Glu-Pro

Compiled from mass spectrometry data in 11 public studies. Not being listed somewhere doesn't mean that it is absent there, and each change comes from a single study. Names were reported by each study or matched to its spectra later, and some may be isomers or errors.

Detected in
- cultured cells (Eggerthella lenta) | 1 study
- cultured cells (Fusobacterium nucleatum) | 1 study
- jejunum lumen (Homo sapiens) | 1 study
- HOG cells (Homo sapiens) | 1 study
- feces (Homo sapiens) | 1 study
- intestinal lumen (Homo sapiens) | 1 study
- stool (Homo sapiens) | 1 study
- neutrophils (Homo sapiens) | 1 study
- A549 cells (Homo sapiens) | 1 study
- A549 cells (Homo sapiens with Rickettsia parkeri) | 1 study
- urine (Homo sapiens) | 1 study

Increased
- whole 7-day-old zebrafish larvae | ndufs2-/- vs wild type | quantified only in ndufs2 mutant (n=3)

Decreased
- culture supernatant of Eggerthella lenta in defined EDM1 medium | DSM 2243 culture vs uninoculated medium, both with 10 mM acetate at 50 h | 7.5-fold (n=3)
- culture supernatant of Eggerthella lenta in defined EDM1 medium | AB8n2 culture vs uninoculated medium, both with 10 mM acetate at 50 h | 5.6-fold (n=3)
- magnet-purified trophozoite-stage Plasmodium falciparum 3D7-infected human red blood cells | compound 25 vs DMSO | 2.3-fold (n=4)